Gallus gallus NP_001025877.2 26S proteasome non-ATPase regulatory subunit 12

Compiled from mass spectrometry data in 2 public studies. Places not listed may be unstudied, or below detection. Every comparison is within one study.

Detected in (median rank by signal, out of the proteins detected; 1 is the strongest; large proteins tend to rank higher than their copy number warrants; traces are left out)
- DF-1 cells — rank 300 of 2800 (1 study)
- DF-1 cells (Gallus gallus with Infectious bursal disease virus) — rank 380 of 2900 (1 study)
- egg tooth — rank 480 of 1400 (1 study)
- upper beak epithelium — rank 550 of 1500 (1 study)